Drosophila melanogaster Panx (Protein panoramix)

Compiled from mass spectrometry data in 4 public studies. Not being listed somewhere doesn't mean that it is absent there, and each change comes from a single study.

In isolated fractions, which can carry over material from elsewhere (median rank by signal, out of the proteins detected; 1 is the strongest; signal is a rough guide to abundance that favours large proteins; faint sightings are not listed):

embryo, nucleus  no. 1000 of 3600 (1 study)

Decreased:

additional heterozygous Xrp1 M2-73 mutation vs RpS3 heterozygous mutant alone, in wing imaginal discs of third-instar larvae of Drosophila melanogaster: 1.5-fold (n=3)

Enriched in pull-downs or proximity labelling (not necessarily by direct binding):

Panx-HA pull-down vs untagged control, in anti-HA pull-downs from Drosophila melanogaster: 130-fold (n=2)
Nxf2-HA pull-down vs untagged control, in anti-HA pull-downs from Drosophila melanogaster: 89-fold (n=2)

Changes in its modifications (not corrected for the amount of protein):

K156 SUMOylation (diGly remnant on lysine) (Q9W2H9): 6xHis-SUMO-TR pull-down vs wild-type control pull-down, in ovaries of adult Drosophila melanogaster, Ni-affinity purified and K-GG enriched: quantified only in His-SUMO (n=3)
K188 SUMOylation (diGly remnant on lysine) (Q9W2H9): 6xHis-SUMO-TR pull-down vs wild-type control pull-down, in ovaries of adult Drosophila melanogaster, Ni-affinity purified and K-GG enriched: quantified only in His-SUMO (n=3)
K428 SUMOylation (diGly remnant on lysine) (Q9W2H9): 6xHis-SUMO-TR pull-down vs wild-type control pull-down, in ovaries of adult Drosophila melanogaster, Ni-affinity purified and K-GG enriched: quantified only in His-SUMO (n=3)